# Saccharomyces cerevisiae Rho-GTPase-activating protein RGD3 (RGD3) [P38870]

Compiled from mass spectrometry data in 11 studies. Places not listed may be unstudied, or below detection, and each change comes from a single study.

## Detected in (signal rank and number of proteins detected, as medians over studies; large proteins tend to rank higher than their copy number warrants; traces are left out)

- cultured cells: #2300 of 3900 (7 studies, 500 to 2700)

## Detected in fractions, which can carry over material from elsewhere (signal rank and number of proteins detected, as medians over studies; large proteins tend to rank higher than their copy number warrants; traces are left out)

- cultured cells, 24,000 g pellet: #790 of 3400 (1 study)

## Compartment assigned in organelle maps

- cytosol: yeast cells

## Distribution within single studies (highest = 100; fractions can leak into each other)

- fractions of cultured cells: 24,000 g pellet 100, 12,000 g pellet 53, cytosol 41, 78,000 g pellet 28, down to 6,000 g pellet 16

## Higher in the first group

- oleate vs glucose as carbon source [whole cells of Saccharomyces cerevisiae strain BY4741]: 1.5× (n=4)

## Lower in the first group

- 8 mM DTT (2 h) vs untreated [whole-cell homogenate of Saccharomyces cerevisiae (strain SSY122) cells grown in SCD medium]: quantified only in untreated (n=3)
- 2 ug/ml tunicamycin (3 h) vs untreated [whole-cell homogenate of Saccharomyces cerevisiae (strain SSY122) cells grown in SCD medium]: quantified only in untreated (n=3)

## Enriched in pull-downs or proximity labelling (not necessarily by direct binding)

- ALFA-tagged Lcb1 pull-down vs untagged control pull-down [anti-ALFA pull-downs from Saccharomyces cerevisiae cells]: quantified only in Lcb1 wild type (n=3)

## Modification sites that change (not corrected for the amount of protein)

- S331 phosphorylation (P38870): starvation vs exponential growth [Saccharomyces cerevisiae BY4741 cells]: 3.1× lower (n=2)
- S356 phosphorylation (P38870): nitrogen starvation vs exponential growth, wild type [Saccharomyces cerevisiae wild-type cells grown in synthetic dextrose complete medium]: 1.9× higher (n=6)
- T738 phosphorylation (P38870): nitrogen starvation vs exponential growth, wild type [Saccharomyces cerevisiae wild-type cells grown in synthetic dextrose complete medium]: 2.7× lower (n=6)
- T760 phosphorylation (P38870): nitrogen starvation vs exponential growth, wild type [Saccharomyces cerevisiae wild-type cells grown in synthetic dextrose complete medium]: 1.6× higher (n=6)
- T763 phosphorylation (P38870): nitrogen starvation vs exponential growth, wild type [Saccharomyces cerevisiae wild-type cells grown in synthetic dextrose complete medium]: 2.1× lower (n=6)